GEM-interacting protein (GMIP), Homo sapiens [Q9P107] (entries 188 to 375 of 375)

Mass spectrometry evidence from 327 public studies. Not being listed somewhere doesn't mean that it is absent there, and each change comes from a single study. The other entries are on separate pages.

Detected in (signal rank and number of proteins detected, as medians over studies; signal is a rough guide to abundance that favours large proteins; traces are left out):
* MFM223 and MDA-MB-231 cells | rank 4600 of 6900 (1 study)
* HCT116 cells | rank 5300 of 9000 (3 studies, 4800 to 6100)
* 22Rv1 cells | rank 4800 of 7300 (1 study)
* SW620 cells | rank 4700 of 7000 (2 studies, 4600 to 4700)
* SH-SY5Y cells | rank 5500 of 9400 (5 studies, 4700 to 5900)
* MD55A3 cells | rank 5000 of 7700 (1 study)
* HaCaT cells | rank 5300 of 8400 (3 studies, 4000 to 6000)
* neural stem cells | rank 5300 of 8400 (2 studies, 3900 to 6600)
* HEK293 cells | rank 5800 of 10000 (2 studies, 5400 to 6200)
* HUVEC | rank 5500 of 8900 (2 studies, 5200 to 5800)
* ovarian tumor | rank 5000 of 7300 (1 study)
* lentoid bodies | rank 5500 of 8700 (1 study)
* MCF10A cells | rank 5400 of 8400 (2 studies, 4700 to 6100)
* brain endothelial cells | rank 5400 of 8500 (1 study)
* LNCaP cells | rank 5600 of 8800 (1 study)
* lung endothelial cells | rank 5500 of 8500 (1 study)
* DLD-1 cells | rank 5600 of 8900 (3 studies, 4300 to 5800)
* SW1463 cells | rank 5500 of 8600 (1 study)
* SK-N-BE(2) cells | rank 5200 of 7600 (1 study)
* blood outgrowth endothelial cells | rank 5400 of 8300 (1 study)
* KCNR cells | rank 5600 of 8700 (1 study)
* kidney endothelial cells | rank 5500 of 8500 (1 study)
* embryonic stem cells | rank 5900 of 9300 (2 studies, 5600 to 6100)
* cardiac endothelial cells | rank 5600 of 8400 (1 study)
* HT-29 cells | rank 5800 of 9100 (3 studies, 3300 to 5800)
* aortic endothelial cells | rank 5700 of 8600 (1 study)
* SW480 cells | rank 5700 of 8500 (1 study)
* A375 cells | rank 5700 of 8600 (2 studies, 5600 to 5900)
* HEK293T cells | rank 5900 of 8900 (2 studies, 5400 to 6400)
* foreskin fibroblasts | rank 6000 of 9000 (1 study)
* trophectoderm-like cells | rank 5900 of 8600 (1 study)
* head and neck squamous cell carcinoma tumor | rank 6100 of 9200 (1 study)
* liver endothelial cells | rank 5900 of 8400 (1 study)
* Merkel cell carcinoma xenograft tumor (Homo sapiens with Mus musculus) | rank 7100 of 11000 (1 study)
* iPSC-derived cardiomyocytes | rank 7700 of 11000 (1 study)

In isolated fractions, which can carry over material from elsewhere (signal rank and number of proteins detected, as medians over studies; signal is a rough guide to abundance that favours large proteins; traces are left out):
* BLaER1 cells, chromatin | rank 1100 of 4800 (1 study)

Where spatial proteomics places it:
* nucleus | CFBE41o- cells

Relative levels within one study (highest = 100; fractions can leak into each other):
* haematopoietic and lymphoid cancer cell lines 100, large intestine cancer cell lines 55, breast cancer cell lines 53, thyroid cancer cells 50, down to prostate cancer cell lines 23
* HCC70 cells 100, MCF7 cells 72, HCC1937 cells 68, HCC1187 cells 67, down to HCC1569 cells 51
* BT-20 cells 100, SUM149PT cells 78, MCF7 cells 75, HCC1143 cells 63, down to HCC38 cells 50
* Kupffer cells 100, liver sinusoidal endothelial cells 3, hepatic stellate cells 2
* OCI-AML5 cells 100, EOL-1 cells 69, MV4-11 cells 68, OCI-AML2 cells 66, down to SET-2 cells 2
* TALL-104 cells 100, CCRF-SB cells 91, COG-LL-356h cells 81, COG-LL-402h cells 58, down to RPMI-8402 cells 20
* TALL-104 cells 100, COG-LL-356h cells 72, TANOUE cells 63, CCRF-HSB-2 cells 61, down to HPB-ALL cells 11
* stromal vascular fraction 100, white adipose tissue 55

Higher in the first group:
* doxycycline-induced EWSR1-FLI1 knockdown vs untreated [human A673 Ewing sarcoma cells with doxycycline-inducible EWSR1-FLI1 shRNA]: 4x (n=3)
* triple-negative breast tumor vs matched adjacent non-tumor tissue [surgically resected breast tissue from patients with triple-negative breast cancer]: 2.5x (n=9)
* SARS-CoV-2 infection (24 h) vs mock [human Calu-3 cells]: 1.9x (n=3)
* doxycycline-induced EWSR1-FLI1 knockdown vs untreated [human CHLA-10 Ewing sarcoma cells with doxycycline-inducible EWSR1-FLI1 shRNA]: 1.5x (n=3)
* covalent PIN1 inhibitor CL71 vs DMSO [cultured human cells]: 1.4x (n=2)
* 14 days of differentiation (PBS) vs undifferentiated [human neural stem cells differentiated in culture for 14 days vs human neural stem cells in culture]: 1.9x (n=3)
* doxycycline-induced EWSR1-FLI1 knockdown vs untreated [human EW-22 Ewing sarcoma cells with doxycycline-inducible EWSR1-FLI1 shRNA]: 3.2x (n=3)
* doxycycline-induced EWSR1-FLI1 knockdown vs untreated [human EW-24 Ewing sarcoma cells with doxycycline-inducible EWSR1-FLI1 shRNA]: 1.7x (n=3)
* doxycycline-induced EWSR1-FLI1 knockdown vs untreated [human EW-7 Ewing sarcoma cells with doxycycline-inducible EWSR1-FLI1 shRNA]: 2.2x (n=3)
* TGFB1 (10 ng/mL, 48 h) vs untreated [human HCCLM3 hepatocellular carcinoma cells]: 2.5x (n=3)
* ATP5F1B knockout vs wild type [human HEK293 cells]: quantified only in ATP5F1B KO (n=3)
* DMAC1 knockout vs wild type [human HEK293T cells]: 1.5x (n=3)
* NDUFA8 knockout vs wild type [human HEK293T cells]: 1.7x (n=3)
* 14 days on 2D polystyrene vs day 0 [CD34-positive hematopoietic stem cells from mobilized peripheral blood of healthy donors, expanded in vitro]: 1.6x (n=4)
* 14 days on 3D PDMS scaffolds vs day 0 [CD34-positive hematopoietic stem cells from mobilized peripheral blood of healthy donors, expanded in vitro]: 1.6x (n=4)
* Ngn2-induced neurons (18 days) vs hiPSCs [human hiPSC-derived Ngn2-induced neurons vs human hiPSCs]: 9.4x (n=2)
* differentiation time point 10 vs time point 1 [human iPSC-derived NGN2-induced glutamatergic neurons]: 4.7x (n=2)
* day 2 vs day 0 of neuronal differentiation [H9 human embryonic stem cells differentiating into induced neurons by NGN2 induction]: 1.8x (n=2)
* day 6 vs day 0 of neuronal differentiation [H9 human embryonic stem cells differentiating into induced neurons by NGN2 induction]: 2.1x (n=2)
* day 8 vs day 0 of neuronal differentiation [H9 human embryonic stem cells differentiating into induced neurons by NGN2 induction]: 2.6x (n=2)
* day 10 vs day 0 of neuronal differentiation [H9 human embryonic stem cells differentiating into induced neurons by NGN2 induction]: 3.1x (n=2)
* day 12 vs day 0 of neuronal differentiation [H9 human embryonic stem cells differentiating into induced neurons by NGN2 induction]: 3.5x (n=2)
* day 7 of neuronal induction vs undifferentiated iPSCs [human iPSC-derived cells carrying doxycycline-inducible NGN2, cultured feeder-free]: 4.8x (n=3)
* day 14 of neuronal induction vs undifferentiated iPSCs [human iPSC-derived cells carrying doxycycline-inducible NGN2, cultured feeder-free]: 3.1x (n=3)
* iPSC 201B7 vs parental dermal fibroblasts [human induced pluripotent stem cells 201B7 vs human dermal fibroblasts HDF1388 in culture]: 6.7x (n=3)
* iPSC-derived endothelial cells (day 21) vs undifferentiated iPSCs [human iPSC-derived endothelial cells vs human induced pluripotent stem cells]: 2.2x (n=3)
* IFNγ plus LPS (48 h) vs untreated [macrophages differentiated from human induced pluripotent stem cells]: 2.1x (n=3)
* IFNγ plus LPS vs IL-4 (48 h) [macrophages differentiated from human induced pluripotent stem cells]: 2x (n=3)
* day 3 of neuronal differentiation vs undifferentiated iPSCs [human KOLF2.1J iPSCs differentiated into neurons in culture]: 7.7x (n=5)
* day 7 of neuronal differentiation vs undifferentiated iPSCs [human KOLF2.1J iPSCs differentiated into neurons in culture]: 11x (n=5)
* day 10 of neuronal differentiation vs undifferentiated iPSCs [human KOLF2.1J iPSCs differentiated into neurons in culture]: 7.7x (n=5)
* day 14 of neuronal differentiation vs undifferentiated iPSCs [human KOLF2.1J iPSCs differentiated into neurons in culture]: 5.2x (n=5); this study has 2 more such comparisons
* day 3 vs day 0 of doxycycline-induced NGN3 differentiation [human NGN3-inducible iPSC-derived neurons (NGN3m line) differentiated in culture]: quantified only in Day 3 (n=3)
* day 5 vs day 0 of doxycycline-induced NGN3 differentiation [human NGN3-inducible iPSC-derived neurons (NGN3m line) differentiated in culture]: quantified only in Day 5 (n=3)
* chronic BRAF-inhibitor resistant vs parental, both DMSO-treated [human K029A melanoma cells]: 1.4x (n=3)
* differentiation day 4 (96 h) vs proliferating myoblasts (day -1) [immortalized human KM155C25 skeletal muscle satellite cells]: 1.5x (n=3)
* day 15 of differentiation vs day 0, wild type [human LUHMES cells differentiated towards neurons in culture]: quantified only in WT day 15 (n=3)
* palbociclib (7 days) vs DMSO, in serum-containing medium [human MDA-MB-231 breast cancer cells]: 1.7x (n=2)
* palbociclib (7 days) vs DMSO, serum-free medium for the last 24 h [human MDA-MB-231 breast cancer cells]: 1.4x (n=3)
* doxycycline-induced EWSR1-FLI1 knockdown vs untreated [human MHH-ES-1 Ewing sarcoma cells with doxycycline-inducible EWSR1-FLI1 shRNA]: 1.9x (n=3)
* doxycycline-induced EWSR1-FLI1 knockdown vs untreated [human POE Ewing sarcoma cells with doxycycline-inducible EWSR1-FLI1 shRNA]: 2.1x (n=3)
* doxycycline-induced EWSR1-FLI1 knockdown vs untreated [human RD-ES Ewing sarcoma cells with doxycycline-inducible EWSR1-FLI1 shRNA]: 2.9x (n=3)
* day 3 vs day 0 of neuronal induction, 2D culture [human ReNcell neural stem cells differentiated into neurons]: 2x (n=2)
* day 18 vs day 0 of neuronal induction, 2D culture [human ReNcell neural stem cells differentiated into neurons]: 1.4x (n=2)
* doxycycline-induced EWSR1-FLI1 knockdown vs untreated [human RH-1 Ewing sarcoma cells with doxycycline-inducible EWSR1-FLI1 shRNA]: 1.9x (n=3)
* CTCF degradation by IAA (48 h) vs untreated [human SEM B-cell acute lymphoblastic leukemia cells carrying an auxin-inducible degron on CTCF]: 1.3x (n=3)
* differentiated vs undifferentiated, wild type [human SH-SY5Y neuroblastoma cells]: quantified only in Diff WT (n=3)
* retinoic acid then retinoic acid plus TPA in 10% FBS for 6 days vs undifferentiated [human SH-SY5Y neuroblastoma cells]: 2.9x (n=3)
* differentiation for 10 days vs undifferentiated, wild type [human SH-SY5Y neuroblastoma cells]: 1.7x (n=3)
* doxycycline-induced EWSR1-FLI1 knockdown vs untreated [human SK-ES-1 Ewing sarcoma cells with doxycycline-inducible EWSR1-FLI1 shRNA]: 2.7x (n=3)
* periprosthetic joint infection vs non-infectious arthroplasty failure [sonicate fluid from arthroplasty components removed at revision surgery from people]: 3x (n=24)
* LPS + IFNγ (48 h) vs PBS control [PMA-differentiated human THP-1 macrophages]: 1.7x (n=4)
* PMA-differentiated M0 macrophages vs undifferentiated THP-1 monocytes [PMA-differentiated human THP-1 macrophages vs human THP-1 cells]: 1.7x (n=3)
* TA shRNA knockdown vs no knockdown, both with doxycycline for 9 days [human WaGa Merkel cell carcinoma cells]: 1.7x (n=3)

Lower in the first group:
* 22Rv1 prostate cancer cells vs benign RWPE-1 cells, both in MEM [human 22Rv1 prostate cancer cells vs human RWPE-1 benign prostate epithelial cells]: 2x (n=3)
* CR-1-31-B (10 nM, 36 h) vs DMSO [human A375 melanoma cells]: quantified only in A375 DMSO (n=4)
* EBV infection (4 days) vs uninfected [primary B cells isolated from human peripheral blood and cultured]: 1.3x (n=3)
* EBV infection (7 days) vs uninfected [primary B cells isolated from human peripheral blood and cultured]: 1.4x (n=3)
* EBV infection (14 days) vs uninfected [primary B cells isolated from human peripheral blood and cultured]: 1.4x (n=3)
* EBV infection (28 days) vs uninfected [primary B cells isolated from human peripheral blood and cultured]: 1.5x (n=3)
* menadione vs untreated [human DU145 prostate cancer cells]: 2.3x (n=4)
* embryoid bodies vs iPSCs [embryoid bodies differentiated from human hi12 iPSCs vs human hi12 induced pluripotent stem cells]: 1.3x (n=3)
* CB039 (24 h) vs DMSO [human HCT-116 colon cancer cells]: 1.9x (n=4)
* chronic heat stress 39 °C for 1 day vs 37 °C, wild type [human HEK293T cells]: 1.6x (n=3)
* MG132 vs DMSO in cysteine-free medium [human HEK293T cells]: 2x (n=4)
* lesional psoriasis skin vs healthy control skin [laser-microdissected inner epidermis (excluding stratum corneum) of human skin biopsies]: 2.1x (n=8)
* day 60 vs day 5 of maturation, wild type [human iPSC-derived cardiomyocytes]: 2.5x (n=3)
* day 11 of differentiation vs day 0 iPSCs [human Ff-I01 iPSCs differentiated into hepatocyte-like cells in 2D culture]: 2.2x (n=3)
* day 13 of differentiation vs day 0 iPSCs [human Ff-I01 iPSCs differentiated into hepatocyte-like cells in 2D culture]: 2.3x (n=3)
* imatinib-resistant ImR vs parental K562, both drug-free [human K562 chronic myeloid leukemia cells and their imatinib-resistant derivative ImR]: 1.5x (n=4)
* LNCaP prostate cancer cells vs benign RWPE-1 cells, both in MEM [human LNCaP prostate cancer cells vs human RWPE-1 benign prostate epithelial cells]: quantified only in RWPE-1 MEM (n=3)
* STARD7 shRNA knockdown vs control shRNA [human MCF7 breast cancer cells]: 2.1x (n=3)
* long-term estrogen-deprived (LTED) vs parental, both serum-starved and unstimulated [human MCF7 breast cancer cells]: 4.5x (n=3)
* tamoxifen-resistant (TAMR) vs parental, both serum-starved and unstimulated [human MCF7 breast cancer cells]: 1.7x (n=3)
* long-term estrogen-deprived (LTED) cells in their own estrogen-free medium vs parental cells in normal medium [human MCF7 breast cancer cells]: 2.5x (n=3)
* tamoxifen-resistant (TAMR) cells with 4-hydroxytamoxifen vs parental cells in normal medium [human MCF7 breast cancer cells]: 1.8x (n=3)
* long-term estrogen deprivation vs parental regular medium [human MCF7 breast cancer cells]: 3x (n=3)
* DOT1L inhibitor plus EZH2 inhibitor vs DMSO [human OCI-Ly18 diffuse large B cell lymphoma cells]: 1.5x (n=4)
* radioresistant OE33R vs parental radiosensitive OE33P [human OE33 oesophageal adenocarcinoma cells]: 2.3x (n=4)
* RMC-7977 (168 h) vs DMSO [human PANC-1 pancreatic cancer cells]: 1.8x (n=3)
* KSFM vs MEM culture medium in RWPE-1 cells [human RWPE-1 benign prostate epithelial cells]: 1.6x (n=3)
* 10 µM TBBPS vs DMSO (4 days) [in vitro differentiated human SGBS adipocytes]: 1.6x (n=4)
* 10 µM TCBPA vs DMSO (4 days) [in vitro differentiated human SGBS adipocytes]: 1.8x (n=4)
* 10 µM TBBPA vs DMSO (8 days) [in vitro differentiated human SGBS adipocytes]: 2x (n=4)
* ELX/TEZ/IVA treatment vs baseline before treatment [sputum of people with cystic fibrosis]: 1.6x (n=23)

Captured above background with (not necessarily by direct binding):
* ARHGAP45-OST pull-down vs untagged control pull-down, 5 min anti-CD3 [Strep-Tactin pull-downs from human Jurkat T cells]: quantified only in bait 5 min (n=2)

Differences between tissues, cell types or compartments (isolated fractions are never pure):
* immune-enriched vs tumor-enriched cellular neighborhood [archival FFPE triple-negative breast cancer tissue, laser-microdissected cellular neighborhoods]: 6.9x higher (n=4)
* nucleus vs cytosol, resting cells [Homo sapiens CD4+ T cells]: 2.6x lower (n=3)
* membrane/organelle fraction vs cytosol, resting cells [Homo sapiens CD4+ T cells]: 1.8x lower (n=3)
* neurites vs somata, wild-type ZNF804A [Homo sapiens iPSC-derived cortical neurons]: 2.5x higher (n=5)
* monocytes vs CD8+ T cells [Homo sapiens]: 3.3x higher (n=4)
* whole adipose tissue vs stromal vascular fraction [Homo sapiens]: 1.6x lower (n=7)

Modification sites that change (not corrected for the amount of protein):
* S19 phosphorylation (Q9P107): lapatinib (24 h) vs DMSO [human OE19 oesophageal adenocarcinoma cells]: 1.6x higher (n=3)
* S19 phosphorylation (Q9P107): SCF (8 min) vs untreated [human skin-derived mast cells cultured from skin]: 2.9x higher (n=3)
* S19 phosphorylation (Q9P107): SCF (30 min) vs untreated [human skin-derived mast cells cultured from skin]: 2.5x higher (n=3)
* S19 phosphorylation (Q9P107): SCF (8 min) vs untreated [human skin-derived mast cells cultured from foreskin tissue]: 2.9x higher (n=3)
* S19 phosphorylation (Q9P107): SCF (30 min) vs untreated [human skin-derived mast cells cultured from foreskin tissue]: 2.5x higher (n=3)
* S19 phosphorylation (Q9P107): LB-100 (4 µM, 12 h) vs untreated [human SW-480 colorectal adenocarcinoma cells]: 2.9x higher (n=4)
* S234 phosphorylation (Q9P107): 8 days vs 0 min of differentiation [human pluripotent stem cells differentiating into cerebral organoids]: 1.5x higher (n=4)
* S234 phosphorylation (Q9P107): lipid-tethered Siglec-9 glycopolypeptide vs vehicle, both with LPS for 5 min [CMAS knockout THP-1 macrophages stimulated with LPS]: 1.4x higher (n=3)
* S243 phosphorylation (Q9P107): 10% serum (10 min) vs untreated [human DLD-1 cells]: 1.9x lower (n=4)
* S243 phosphorylation (Q9P107): 10% serum (10 min) vs untreated [human HaCaT cells]: 1.8x lower (n=4)
* S243 phosphorylation (Q9P107): cisplatin for 24 h vs untreated, V5 control cells [human OVCAR5 ovarian cancer cells]: 2.2x higher (n=4)
* S243 phosphorylation (Q9P107): SCF (30 min) vs untreated [human skin-derived mast cells cultured from skin]: 1.7x lower (n=3)
* S243 phosphorylation (Q9P107): SCF (30 min) vs untreated [human skin-derived mast cells cultured from foreskin tissue]: 1.7x lower (n=3)
* S243 phosphorylation (Q9P107): LB-100 (4 µM, 12 h) vs untreated [human SW-480 colorectal adenocarcinoma cells]: 1.7x higher (n=4)
* S243 phosphorylation (Q9P107): lipid-tethered Siglec-9 glycopolypeptide vs vehicle, both with LPS for 5 min [CMAS knockout THP-1 macrophages stimulated with LPS]: 1.3x lower (n=3)
* S256 phosphorylation (Q9P107): vvDD-IL2 vaccinia virus infection vs mock [human PANC-1 pancreatic carcinoma cells]: 1.4x lower (n=4)
* S256 phosphorylation (Q9P107): USP7 inhibitor (2 h) vs untreated [human retinal pigment epithelial cells]: 1.4x higher (n=3)
* S256 phosphorylation (Q9P107): USP7 inhibitor (4 h) vs untreated [human retinal pigment epithelial cells]: 1.6x higher (n=2)
* S385 phosphorylation (Q9P107): 30 min anti-IgM stimulation vs unstimulated, both with DMSO solvent [human BL-2 Burkitt lymphoma cells]: 1.5x higher (n=2)
* S425 phosphorylation (Q9P107): 10% serum (10 min) vs untreated [human BT-474 cells]: 6.5x lower (n=4)
* S425 phosphorylation (Q9P107): 10% serum (10 min) vs untreated [human ML-1 cells]: 2.4x higher (n=4)
* S437 phosphorylation (Q9P107): cisplatin for 24 h vs untreated, V5-CT45 cells [human OVCAR5 ovarian cancer cells]: 2x higher (n=4)
* S437 phosphorylation (Q9P107): DYRK1A(WT)-SFB overexpression vs parental [human RPE-1 retinal pigment epithelial cells]: 1.4x higher (n=4)
* S437 phosphorylation (Q9P107): kinase-dead DYRK1A(K188R)-SFB vs wild-type DYRK1A-SFB overexpression [human RPE-1 retinal pigment epithelial cells]: 1.7x lower (n=4)
* S437 phosphorylation (Q9P107): SCF (8 min) vs untreated [human skin-derived mast cells cultured from skin]: 3.1x higher (n=3)
* S437 phosphorylation (Q9P107): SCF (8 min) vs untreated [human skin-derived mast cells cultured from foreskin tissue]: 3.1x higher (n=3)
* S437 phosphorylation (Q9P107): 8 days vs 0 min of differentiation [human pluripotent stem cells differentiating into cerebral organoids]: 1.7x higher (n=4)
* S437 and/or S441 phosphorylation (Q9P107): monkeypox virus infection (24 h) vs mock [human foreskin fibroblast HFF-1 cells]: 1.5x higher (n=5)
* S437 and/or S441 phosphorylation (Q9P107): doxycycline-induced KRAS G12D vs vehicle [human iPSC-derived alveolar epithelial type 2 cells carrying doxycycline-inducible KRAS G12D]: 1.4x lower (n=4)
* S441 phosphorylation (Q9P107): DYRK1A(WT)-SFB overexpression vs parental [human RPE-1 retinal pigment epithelial cells]: 1.5x higher (n=4)
* S441 phosphorylation (Q9P107): kinase-dead DYRK1A(K188R)-SFB vs wild-type DYRK1A-SFB overexpression [human RPE-1 retinal pigment epithelial cells]: 1.7x lower (n=4)
* S453 phosphorylation (Q9P107): CRP-XL (10 µg/ml, 5 min) vs resting [washed blood platelets from healthy adult volunteers]: 1.7x lower (n=5)
* S459 phosphorylation (Q9P107): overnight delay vs direct processing, both snap-frozen [mononuclear cells from acute myeloid leukemia patient blood, snap-frozen]: quantified only in overnight, snap-frozen (n=2)
* S885 phosphorylation (Q9P107): 30 min anti-IgM stimulation vs unstimulated, both with DMSO solvent [human BL-2 Burkitt lymphoma cells]: 1.9x lower (n=2)
* S885 phosphorylation (Q9P107): 10% serum (10 min) vs untreated [human DLD-1 cells]: 2x lower (n=4)
* S885 phosphorylation (Q9P107): 10% serum (10 min) vs untreated [human HepG2 cells]: 2.7x lower (n=4)
* S886 phosphorylation (Q9P107): 30 min anti-IgM stimulation vs unstimulated, both with DMSO solvent [human BL-2 Burkitt lymphoma cells]: 1.6x lower (n=2)
* S914 phosphorylation (Q9P107): 10% serum (10 min) vs untreated [human cardiac myocytes (HCM) in culture]: 1.8x lower (n=4)
* S919 phosphorylation (Q9P107): CRP-XL (10 µg/ml, 5 min) vs resting [washed blood platelets from healthy adult volunteers]: 1.3x higher (n=5)
* S919 phosphorylation (Q9P107): cisplatin for 24 h vs untreated, V5 control cells [human OVCAR5 ovarian cancer cells]: 2.5x higher (n=4)
* S923 phosphorylation (Q9P107): prostaglandin E2 vs untreated [human primary CD8+ T cells]: 4.2x lower (n=5)
* S923 phosphorylation (Q9P107): 10% serum (10 min) vs untreated [human DLD-1 cells]: 2.1x lower (n=4)
* S923 phosphorylation (Q9P107): 10% serum (10 min) vs untreated [human HaCaT cells]: 3.9x lower (n=4)
* S923 phosphorylation (Q9P107): 10% serum (10 min) vs untreated [human MIA PaCa-2 cells]: 3.1x lower (n=4)
* S923 phosphorylation (Q9P107): cisplatin for 24 h vs untreated, V5 control cells [human OVCAR5 ovarian cancer cells]: 3.4x higher (n=4)
* T457 phosphorylation (Q9P107): CRP-XL (10 µg/ml, 5 min) vs resting [washed blood platelets from healthy adult volunteers]: 1.6x higher (n=5)
* T660 phosphorylation (Q9P107): CRP-XL (10 µg/ml, 5 min) vs resting [washed blood platelets from healthy adult volunteers]: 2x higher (n=5)
* T660 phosphorylation (Q9P107): 10% serum (10 min) vs untreated [human BT-474 cells]: 4.2x higher (n=4)
* T660 phosphorylation (Q9P107): 10% serum (10 min) vs untreated [human cardiac myocytes (HCM) in culture]: 12x higher (n=4)
* T660 phosphorylation (Q9P107): 10% serum (10 min) vs untreated [human DLD-1 cells]: 4.3x higher (n=4)
* T660 phosphorylation (Q9P107): 10% serum (10 min) vs untreated [human ML-1 cells]: 6.7x higher (n=4)